## Felis catus Adenosine kinase (ADK) [A0ABI8A0C3]

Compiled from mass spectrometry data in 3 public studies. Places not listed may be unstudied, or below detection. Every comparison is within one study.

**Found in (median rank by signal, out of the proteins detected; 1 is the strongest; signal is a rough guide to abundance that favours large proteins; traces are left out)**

renal cortex — no. 450 of 2600 (1 study)
renal medulla — no. 550 of 2400 (1 study)
brain — no. 420 of 1300 (1 study)
connective tissue — no. 1300 of 1800 (1 study)